VIT_12s0028g00930 (glutathione transferase), Vitis vinifera

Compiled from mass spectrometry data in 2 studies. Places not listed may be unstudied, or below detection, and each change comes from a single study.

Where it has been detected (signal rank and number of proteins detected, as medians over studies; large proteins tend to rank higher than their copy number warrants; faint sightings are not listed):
  leaf petiole (Vitis vinifera with Grapevine red blotch virus) [#1600 of 4000 (1 study)]
  leaf petiole [#1600 of 3900 (1 study)]
  leaf (Vitis vinifera with Grapevine red blotch virus) [#1400 of 2400 (1 study)]
  leaf [#1500 of 2300 (1 study)]

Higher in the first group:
  berry mesocarp of Niagara Rosada grapevine | veraison vs pre-veraison | 4.1x (n=3)
  berry mesocarp of Niagara Rosada grapevine | post-veraison vs pre-veraison | 4.9x (n=3)